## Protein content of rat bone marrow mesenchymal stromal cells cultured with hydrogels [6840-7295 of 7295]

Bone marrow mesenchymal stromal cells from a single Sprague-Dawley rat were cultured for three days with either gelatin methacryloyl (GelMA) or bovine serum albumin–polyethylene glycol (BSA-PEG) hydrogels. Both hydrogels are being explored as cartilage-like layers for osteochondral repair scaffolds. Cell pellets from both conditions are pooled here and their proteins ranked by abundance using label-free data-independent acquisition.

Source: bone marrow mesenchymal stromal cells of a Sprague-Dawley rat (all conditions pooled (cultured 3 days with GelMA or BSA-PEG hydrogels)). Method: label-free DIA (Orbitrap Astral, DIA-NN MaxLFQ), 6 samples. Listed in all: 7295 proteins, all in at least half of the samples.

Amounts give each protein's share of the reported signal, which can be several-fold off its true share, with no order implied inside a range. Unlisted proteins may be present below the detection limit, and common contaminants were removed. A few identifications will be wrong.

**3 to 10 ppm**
gene or accession	protein
Ddhd1	DDHD domain containing 1
Dstyk	Dual serine/threonine and tyrosine protein kinase
Gstm4	Glutathione S-transferase Mu 4
Hivep2	Human immunodeficiency virus type I enhancer-binding protein 2 homolog
Kcnk2	Potassium channel subfamily K member 2
Miga2	Mitoguardin 2
Q6P6G2	Bombesin receptor-activated protein C6orf89 homolog

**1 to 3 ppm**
gene	name
6430548M08Rikl	Similar to RIKEN cDNA 6430548M08
Abcc5	ATP binding cassette subfamily C member 5
Abcg3l3	ATP-binding cassette, subfamily G (WHITE), member 3-like 3
Abraxas1	BRCA1-A complex subunit Abraxas 1
Acsbg1	Long-chain-fatty-acid--CoA ligase ACSBG1
Actr8	Actin-related protein 8
Adam19	ADAM metallopeptidase domain 19
Adat3	Probable inactive tRNA-specific adenosine deaminase-like protein 3
Adck1	AarF domain-containing protein kinase 1
Adck5	AarF domain containing kinase 5
Adcy2	Adenylate cyclase type 2
Aftph	Aftiphilin
Ahr	Aryl hydrocarbon receptor
Ak6	Adenylate kinase isoenzyme 6
Akap5	A-kinase anchoring protein 5
Alkbh7	AlkB homolog 7
Anapc11	Anaphase-promoting complex subunit 11
Ankrd27	Ankyrin repeat domain 27
Ap4b1	AP complex subunit beta
Arhgap18	Rho GTPase activating protein 18
Arhgdib	Rho GDP dissociation inhibitor beta
Ark2n	RIKEN cDNA 8030462N17 gene
Arl10	ADP-ribosylation factor like GTPase 10
Arl14ep	ARL14 effector protein
Armcx4	Armadillo repeat containing, X-linked 4
Arnt	Aryl hydrocarbon receptor nuclear translocator
Atf6	Cyclic AMP-dependent transcription factor ATF-6 alpha
Atg4c	Cysteine protease
Atp1a4	Sodium/potassium-transporting ATPase subunit alpha-4
Bach1	BTB domain and CNC homolog 1
Bbs9	Bardet-Biedl syndrome 9
Bcar3	Breast cancer anti-estrogen resistance protein 3 homolog
Bcl2l2	Bcl-2-like protein 2
Bcl9	BCL9, transcription coactivator
Birc2	Baculoviral IAP repeat-containing 2
Bmpr1a	Bone morphogenetic protein receptor type-1A
Bpgm	Phosphoglycerate mutase
Bud13	BUD13 homolog
C17h5orf24	Similar to RIKEN cDNA B230219D22
Cables1	Cdk5 and Abl enzyme substrate 1
Calhm5	Calcium homeostasis modulator protein 5
Camkk2	Calcium/calmodulin-dependent protein kinase kinase 2
Cand2	Cullin-associated NEDD8-dissociated protein 2
Card9	Caspase recruitment domain-containing protein 9
Cbx4	Chromobox 4
Cby1	Protein chibby homolog 1
Cdadc1	Cytidine and dCMP deaminase domain containing 1
Cdk14	Cyclin-dependent kinase 14
Cdnf	Cerebral dopamine neurotrophic factor
Cenpc	Centromere protein C
Cep68	Centrosomal protein 68
Cep97	Centrosomal protein 97
Cfap36	Cilia- and flagella-associated protein 36
Chd8	Chromodomain-helicase-DNA-binding protein 8
Ciao2a	Cytosolic iron-sulfur assembly component 2A
Cib1	Calcium and integrin-binding protein 1
Clcn3	Chloride channel protein
Clec16a	C-type lectin domain containing 16A
Cmtm6	CKLF-like MARVEL transmembrane domain containing 6
Cnep1r1	Nuclear envelope phosphatase-regulatory subunit 1
Cox11	Cytochrome c oxidase copper chaperone COX11
Cox7b	Cytochrome c oxidase subunit 7B, mitochondrial
Cptp	Ceramide-1-phosphate transfer protein
Cpz	Carboxypeptidase Z
Creb3l1	Cyclic AMP-responsive element-binding protein 3-like protein 1
Csnk1e	non-specific serine/threonine protein kinase
Cyld	Ubiquitin carboxyl-terminal hydrolase CYLD
Ddx28	RNA helicase
Ddx55	ATP-dependent RNA helicase
Ddx59	RNA helicase
Dennd5b	DENN domain containing 5B
Dennd6a	DENN domain containing 6A
Dgcr8	DGCR8 microprocessor complex subunit
Dgkh	Diacylglycerol kinase
Dhx32	DEAH-box helicase 32 (putative)
Dipk1b	Divergent protein kinase domain 1B
Dlg4	Disks large homolog 4
Dmpk	non-specific serine/threonine protein kinase
Dnah8	Dynein, axonemal, heavy chain 8
Dnajc17	DnaJ homolog subfamily C member 17
Dph1	2-(3-amino-3-carboxypropyl)histidine synthase subunit 1
Dtna	Dystrobrevin
Dtx3l	E3 ubiquitin-protein ligase
Duox1	Dual oxidase 1
Dus2	Dihydrouridine synthase 2
Dync2li1	Cytoplasmic dynein 2 light intermediate chain 1
Eapp	E2F-associated phosphoprotein
Ece2	endothelin-converting enzyme 1
Edem1	alpha-1,2-Mannosidase
Elp6	Elongator complex protein 6
Emilin2	Elastin microfibril interfacer 2
Epb41l5	Band 4.1-like protein 5
Epc1	Enhancer of polycomb homolog
Erbb2	Receptor tyrosine-protein kinase erbB-2
Ercc4	ERCC excision repair 4, endonuclease catalytic subunit
Fam107b	Family with sequence similarity 107, member B
Fam118b	Protein FAM118B
Fam13a	Family with sequence similarity 13, member A
Fam219a	Family with sequence similarity 219, member A
Fam219b	Family with sequence similarity 219, member B
Fam234b	Protein FAM234B
Fam24al1	Uncharacterized LOC103691165
Fastkd3	FAST kinase domain-containing protein 3, mitochondrial
Fastkd5	FAST kinase domains 5
Fbh1	DNA 3'-5' helicase
Fbxo22	F-box protein 22
Fbxo42	F-box protein 42
Fchsd1	FCH and double SH3 domains 1
Ferry3	FERRY endosomal RAB5 effector complex subunit 3
Fhip1b	FHF complex subunit HOOK-interacting protein 1B
Fhit	Bis(5'-adenosyl)-triphosphatase
Fhl5	Four and a half LIM domains protein 5
Filip1	Filamin-A-interacting protein 1
Flcn	Folliculin
Foxo1	Forkhead box protein O1
Frk	Tyrosine-protein kinase FRK
Fzd5	Frizzled-5
Gatad1	GATA zinc finger domain-containing protein 1
Gdpgp1	GDP-D-glucose phosphorylase 1
Ggta1	N-acetyllactosaminide alpha-1,3-galactosyltransferase
Gigyf1	GRB10 interacting GYF protein 1
Glcci1	Glucocorticoid induced 1
Gpbp1l1	Vasculin-like protein 1
Gprin3	GPRIN family member 3
Gramd2b	GRAM domain-containing protein 2B
Gria3	Glutamate receptor 3
Grk5	G protein-coupled receptor kinase
Gtpbp3	5-taurinomethyluridine-[tRNA] synthase subunit GTPB3, mitochondrial
Gucy1b1	Guanylate cyclase soluble subunit beta-1
Haus4	HAUS augmin-like complex, subunit 4
Haus5	HAUS augmin-like complex, subunit 5
Hdac4	Histone deacetylase
Hddc3	Guanosine-3',5'-bis(diphosphate) 3'-pyrophosphohydrolase MESH1
Heatr6	HEAT repeat-containing protein 6
Helb	DNA helicase B
Hgh1	Protein HGH1 homolog
Hmgcr	3-hydroxy-3-methylglutaryl-coenzyme A reductase
Hmgn3	High mobility group nucleosome-binding domain-containing protein 3
Hps4	HPS4, biogenesis of lysosomal organelles complex 3 subunit 2
Hps5	Hermansky-Pudlak syndrome 5 protein homolog
Hspb2	Heat shock protein family B (small) member 2
Ifgga2l1	Interferon-inducible GTPase 1-like
Ifngr1	Interferon gamma receptor 1
Ift172	Intraflagellar transport 172
Ift52	Intraflagellar transport 52
Ift56	Intraflagellar transport protein 56
Ift88	Intraflagellar transport 88
Iglon5	IgLON family member 5
Ino80	Chromatin-remodeling ATPase INO80
Inpp4a	phosphatidylinositol-3,4-bisphosphate 4-phosphatase
Ip6k1	Inositol hexakisphosphate kinase 1
Ipo11	Importin 11, pseudogene 1
Irak1	non-specific serine/threonine protein kinase
Itpkc	Inositol-trisphosphate 3-kinase C
Itprip	Inositol 1,4,5-trisphosphate receptor-interacting protein
Jade2	Jade family PHD finger 2
Jmy	Junction mediating and regulatory protein, p53 cofactor
Kansl3	KAT8 regulatory NSL complex subunit 3
Kbtbd2	Kelch repeat and BTB domain containing 2
Kctd2	Potassium channel tetramerization domain containing 2
Kctd3	Potassium channel tetramerization domain containing 3
Kdm1b	Lysine demethylase 1B
Kdm6a	[histone H3]-trimethyl-L-lysine(27) demethylase
Khnyn	KH and NYN domain containing
Kif7	Kinesin family member 7
Klf4	KLF transcription factor 4
Klhl11	Kelch-like family member 11
Kmt2d	[histone H3]-lysine(4) N-methyltransferase
Knop1	Lysine-rich nucleolar protein 1
Krcc1	Lysine-rich coiled-coil protein 1
Lipt1	Lipoyltransferase 1
Lmo4	LIM domain only 4
Lpin3	phosphatidate phosphatase
Lrrc45	Leucine rich repeat containing 45
Lrrc49	Leucine rich repeat containing 49
Lrwd1	Leucine-rich repeat and WD repeat-containing protein 1
Ltbp4	Latent transforming growth factor beta binding protein 4
Lztr1	Leucine-zipper-like transcription regulator 1
Lzts2	Leucine zipper putative tumor suppressor 2
Maf1	Repressor of RNA polymerase III transcription MAF1 homolog
Map2k5	Dual specificity mitogen-activated protein kinase kinase 5
Map3k2	Mitogen activated protein kinase kinase kinase 2
Map4k3	Mitogen-activated protein kinase kinase kinase kinase 3
Map9	Microtubule-associated protein 9
Mapk8	Stress-activated protein kinase JNK
Mapk8ip3	Mitogen-activated protein kinase 8 interacting protein 3
Marf1	Meiosis regulator and mRNA stability factor 1
Mast4	non-specific serine/threonine protein kinase
Mdfic	MyoD family inhibitor domain containing
Med13	Mediator of RNA polymerase II transcription subunit 13
Med27	Mediator of RNA polymerase II transcription subunit 27
Med6	Mediator of RNA polymerase II transcription subunit 6
Med8	Mediator of RNA polymerase II transcription subunit 8
Megf8	Multiple epidermal growth factor-like domains protein 8
Men1	Menin
Mex3b	Mex-3 RNA binding family member B
Mfap3	Microfibril-associated glycoprotein 3
Mief1	Mitochondrial dynamics protein MID51
Mindy2	Ubiquitin carboxyl-terminal hydrolase
Mitd1	MIT domain-containing protein 1
Mmaa	Metabolism of cobalamin associated A
Mospd3	Motile sperm domain containing 3
Mrm1	rRNA methyltransferase 1, mitochondrial
Mt-co3	Cytochrome c oxidase subunit 3
Mtcl2	Suppressor of glucose, autophagy associated 1
Mtfmt	Methionyl-tRNA formyltransferase, mitochondrial
Mtfr1	Mitochondrial fission regulator 1
Mthfsd	Methenyltetrahydrofolate synthase domain-containing protein
Mtrr	Methionine synthase reductase
Myl10	Myosin light chain 10
N4bp2	NEDD4 binding protein 2
N4bp2l2	NEDD4 binding protein 2-like 2
Naprt	Nicotinate phosphoribosyltransferase
Nat9	N-acetyltransferase 9
Nav3	Neuron navigator 3
Nckap5l	NCK-associated protein 5-like
Ncoa2	Nuclear receptor coactivator
Nek1	non-specific serine/threonine protein kinase
Nhsl1	NHS-like 1
Nhsl3	Similar to mKIAA1522 protein
Nkiras1	NFKB inhibitor interacting Ras-like 1
Nlgn2	Neuroligin-2
Nme4	Nucleoside diphosphate kinase
Nmnat3	Nicotinamide-nucleotide adenylyltransferase
Nod1	Nucleotide-binding oligomerization domain containing 1
Nphp3	Nephrocystin-3
Npnt	Nephronectin
Nprl2	NPR2-like, GATOR1 complex subunit
Nprl3	GATOR complex protein NPRL3
Nr2c1	Nuclear receptor subfamily 2 group C member 1
Nrip2	Nuclear receptor interacting protein 2
Nrk	non-specific serine/threonine protein kinase
Nsmaf	Neutral sphingomyelinase activation associated factor
Nt5dc1	5'-nucleotidase domain containing 1
Ntmt1	N-terminal Xaa-Pro-Lys N-methyltransferase 1
Odf2	Outer dense fiber protein 2
Ofd1	Ofd1 centriole and centriolar satellite protein
Olfm2	Noelin-2
Orm1	Alpha-1-acid glycoprotein
Oscp1	Protein OSCP1
P4htm	Prolyl 4-hydroxylase, transmembrane
P80349	Fuctinin-3
Pan3	PAN2-PAN3 deadenylation complex subunit PAN3
Parvb	Parvin, beta
Pcdhb6l	Protocadherin beta-6-like
Pcf11	PCF11 cleavage and polyadenylation factor subunit
Pde4a	Phosphodiesterase
Pde4b	Phosphodiesterase
Pdxp	Chronophin
Pigu	GPI-anchor transamidase component PIGU
Pisd	Phosphatidylserine decarboxylase proenzyme, mitochondrial
Pkp4	Plakophilin 4
Pla2g7	Platelet-activating factor acetylhydrolase
Pld2	Phospholipase
Plekhg2	Pleckstrin homology and RhoGEF domain containing G2
Plxnb1	Plexin B1
Pnpla7	Patatin-like phospholipase domain containing 7
Poc5	Centrosomal protein POC5
Polr1e	RNA polymerase I subunit E
Ppcs	Phosphopantothenoylcysteine synthetase
Ppip5k1	Inositol hexakisphosphate and diphosphoinositol-pentakisphosphate kinase
Ppp1r37	Protein phosphatase 1 regulatory subunit 37
Ppp2r1b	Serine/threonine-protein phosphatase 2A 65 kDa regulatory subunit A beta isoform
Prkd1	Serine/threonine-protein kinase
Prmt9	Protein arginine methyltransferase 9
Prune2	Protein prune homolog 2
Psmb10	Proteasome subunit beta type-10
Psmb9	Proteasome subunit beta
Qprt	Nicotinate-nucleotide pyrophosphorylase [carboxylating]
R3hdm2	R3H domain containing 2
Rab27b	Ras-related protein Rab-27B
Rab39a	RAB39A, member RAS oncogene family
Rab3il1	Guanine nucleotide exchange factor for Rab-3A
Rabl2	RAB, member of RAS oncogene family like 2
Rapgef1	Rap guanine nucleotide exchange factor 1
Rbm15b	RNA binding motif protein 15B
Rbm39	RNA binding motif protein 39
Reep6	Receptor expression-enhancing protein 6
Retreg2	Reticulophagy regulator family member 2
Rin2	Ras and Rab interactor 2
Riox2	Ribosomal oxygenase 2
Rnf34	E3 ubiquitin-protein ligase RNF34
Rnft1	E3 ubiquitin-protein ligase RNFT1
Rnls	Renalase
Rpap1	RNA polymerase II-associated protein 1
Rpgr	Retinitis pigmentosa GTPase regulator
Rrad	GTP-binding protein
Rreb1	Ras responsive element binding protein 1
Rsad1	Radical S-adenosyl methionine domain-containing protein
Rspry1	Ring finger and SPRY domain containing 1
Rxrb	Retinoid X receptor beta
Rxrb	Retinoid X receptor beta
S1pr3	Sphingosine-1-phosphate receptor 3
Samd1	Sterile alpha motif domain containing 1
Sec14l1	SEC14-like lipid binding 1
Secisbp2l	SECIS binding protein 2-like
Sema7a	Semaphorin 7A (John Milton Hagen blood group)
Sepsecs	O-phosphoseryl-tRNA(Sec) selenium transferase
Septin6	Septin
Sergef	Secretion regulating guanine nucleotide exchange factor
Serpinb2	Plasminogen activator inhibitor 2 type A
Setx	Senataxin
Sgms1	Phosphatidylcholine:ceramide cholinephosphotransferase 1
Shroom1	Shroom family member 1
Sirt1	Sirtuin 1
Sirt3	Sirtuin 3
Slc22a15	Solute carrier family 22, member 15
Slc25a16	DNA replication helicase/nuclease 2
Slc25a30	Kidney mitochondrial carrier protein 1
Slc25a40	Mitochondrial glutathione transporter SLC25A40
Slc36a4	Solute carrier family 36 member 4
Slc38a9	Neutral amino acid transporter 9
Slc5a6	Sodium-dependent multivitamin transporter
Smarca1	SWI/SNF related, matrix associated, actin dependent regulator of chromatin, subfamily a, member 1
Smarcal1	SWI/SNF-related matrix-associated actin-dependent regulator of chromatin subfamily A-like protein 1
Smcr8	SMCR8-C9orf72 complex subunit
Smim26	Small integral membrane protein 26
Smpd3	Sphingomyelin phosphodiesterase 3
Smug1	Single-strand selective monofunctional uracil-DNA glycosylase
Smyd3	[histone H3]-lysine(4) N-trimethyltransferase
Snupn	Snurportin-1
Spon1	Spondin-1
Spty2d1	Protein SPT2 homolog
Srebf1	Sterol regulatory element-binding protein 1
Srr	Serine racemase
Ssh2	protein-serine/threonine phosphatase
St6gal1	Beta-galactoside alpha-2,6-sialyltransferase 1
St6galnac4	ST6 N-acetylgalactosaminide alpha-2,6-sialyltransferase 4
Stc1	Stanniocalcin-1
Stx1a	Syntaxin-1A
Stxbp4	Syntaxin binding protein 4
Stxbp5l	Syntaxin binding protein 5L
Sync	Syncoilin, intermediate filament protein
Szt2	SZT2 subunit of KICSTOR complex
Taf6l	TATA-box binding protein associated factor 6 like
Taf8	Transcription initiation factor TFIID subunit 8
Tank	TRAF family member-associated NFKB activator
Tarbp1	TAR (HIV-1) RNA binding protein 1
Tbc1d24	TBC1 domain family member 24
Tbpl1	TATA box-binding protein-like 1
Tepsin	AP-4 complex accessory subunit Tepsin
Thada	tRNA (32-2'-O)-methyltransferase regulator THADA
Thsd4	Thrombospondin type 1 domain containing 4
Tigar	Fructose-2,6-bisphosphatase TIGAR
Timm17a	Mitochondrial import inner membrane translocase subunit Tim17-A
Tk2	Thymidine kinase 2
Tlk2	Tousled-like kinase 2
Tmem63b	Transmembrane protein 63B
Tnrc6c	Trinucleotide repeat containing adaptor 6C
Toe1	Target of EGR1, exonuclease
Tprn	Taperin
Tpst1	Protein-tyrosine sulfotransferase 1
Traf5	TNF receptor-associated factor
Trim2	Tripartite motif-containing protein 2
Trim27	RING-type E3 ubiquitin transferase
Trip13	Pachytene checkpoint protein 2 homolog
Tspan5	Tetraspanin-5
Txndc11	Thioredoxin domain containing 11
Txndc15	Thioredoxin domain-containing protein
Txndc16	Thioredoxin domain containing 16
Tysnd1	Peroxisomal leader peptide-processing protease
Ubc	Ubiquitin C
Ubn1	Ubinuclein 1
Ubr7	Ubiquitin protein ligase E3 component n-recognin 7
Uevld	UEV and lactate/malate dehyrogenase domains
Unc119	Protein unc-119 homolog A
Usp20	Ubiquitin carboxyl-terminal hydrolase
Usp28	Ubiquitin carboxyl-terminal hydrolase 28
Usp33	Ubiquitin carboxyl-terminal hydrolase
Vma12	Vacuolar ATPase assembly protein VMA12
Vps37b	VPS37B subunit of ESCRT-I
Wdr19	WD repeat domain 19
Wdr45	WD repeat domain phosphoinositide-interacting protein 4
Wdr53	WD repeat domain 53
Wdr54	WD repeat domain 54
Xpr1	Solute carrier family 53 member 1
Yaf2	YY1 associated factor 2
Zer1	Zyg-11 related, cell cycle regulator
Zfand6	AN1-type zinc finger protein 6
Zfc3h1	Zinc finger, C3H1-type containing
Zfp280d	Zinc finger protein 280D
Zfp346	Zinc finger protein 346
Zfp521	Zinc finger protein 521
Zfp622	Zinc finger protein 622
Zfp644	Zinc finger protein 644
Zfp787	Zinc finger protein 787
Zfyve26	Zinc finger FYVE domain-containing protein 26
Zkscan3	Zinc finger with KRAB and SCAN domains 3
Znf24	Zinc finger protein 24
Znf414	Zinc finger protein 414
Znf48	Zinc finger protein 48
Znf513	Zinc finger protein 513
Zyg11b	Zyg-11 family member B, cell cycle regulator

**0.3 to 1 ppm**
gene	protein
Alkbh8	Alkylated DNA repair protein alkB homolog 8
Atg2b	Autophagy related 2B
Bcor	BCL6 co-repressor
C13h2orf76	Similar to chromosome 2 open reading frame 76
C9orf72	Guanine nucleotide exchange factor C9orf72 homolog
Ccdc61	Centrosomal protein CCDC61
Cep112	Centrosomal protein 112
Cep350	Centrosomal protein 350
Cep76	Centrosomal protein of 76 kDa
Ces2c	Acylcarnitine hydrolase
Chka	Choline kinase alpha
Cnnm1	Metal transporter
Cntn2	Contactin 2
Cry2	Cryptochrome 2 (Photolyase-like)
Cstpp1	Centriolar satellite-associated tubulin polyglutamylase complex regulator 1
Eif2ak4	eIF-2-alpha kinase GCN2
Fam110b	Protein FAM110B
Fem1b	Protein fem-1 homolog B
Fsd1	Fibronectin type III and SPRY domain-containing protein 1
Ifih1	RNA helicase
Klf5	KLF transcription factor 5
Larp6	La ribonucleoprotein 6, translational regulator
Lbh	Protein LBH
Mef2c	Myocyte-specific enhancer factor 2C
Met	Hepatocyte growth factor receptor
Mknk1	MAP kinase-interacting serine/threonine-protein kinase 1
Mmp16	Matrix metalloproteinase-16
Ncoa1	Nuclear receptor coactivator
Nedd9	Neural precursor cell expressed, developmentally down-regulated 9
Ns5atp4	LOC361985 protein
Parp10	Poly [ADP-ribose] polymerase
Paxip1	PAX-interacting protein 1
Pcsk6	Proprotein convertase subtilisin/kexin type 6
Pigb	Mannosyltransferase
Pkp1	Plakophilin 1
Plekha4	Pleckstrin homology domain-containing family A member 4
Polr2m	DNA-directed RNA polymerase II subunit GRINL1A
Psd3	Pleckstrin and Sec7 domain containing 3
Pyroxd1	Pyridine nucleotide-disulfide oxidoreductase domain-containing protein 1
Rce1	CAAX prenyl protease 2
Rusc2	RUN and SH3 domain containing 2
Sema4b	Semaphorin 4B
Shprh	SNF2 histone linker PHD RING helicase
Spint2	Serine peptidase inhibitor, Kunitz type, 2
Suco	SUN domain containing ossification factor
Tdp1	Tyrosyl-DNA phosphodiesterase 1
Tle5	TLE family member 5
Tmem134	Transmembrane protein 134
Ttc5	Tetratricopeptide repeat protein 5
Usp31	ubiquitinyl hydrolase 1
Usp36	ubiquitinyl hydrolase 1
Xpc	XPC complex subunit, DNA damage recognition and repair factor
Zfand5	AN1-type zinc finger protein 5
Zfp318	Zinc finger protein 318
Zfyve27	Protrudin
Znf865	Zinc finger protein 865